## lon (Lon protease), Clostridioides difficile [Q180E4]

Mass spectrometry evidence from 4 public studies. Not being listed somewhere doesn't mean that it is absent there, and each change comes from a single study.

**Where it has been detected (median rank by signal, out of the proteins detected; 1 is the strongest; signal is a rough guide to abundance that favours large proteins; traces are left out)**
- cultured cells (Clostridioides difficile with Agathobacter rectalis)	no. 380 of 1700 (1 study)
- cultured cells	no. 430 of 1600 (3 studies, 330 to 530)

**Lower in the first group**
- co-culture with Bifidobacterium longum (separated by transwell membrane, 10 h) vs monoculture [Clostridioides difficile ATCC 9689 cells grown in RCM medium in a transwell bottom chamber]: 2x (n=4)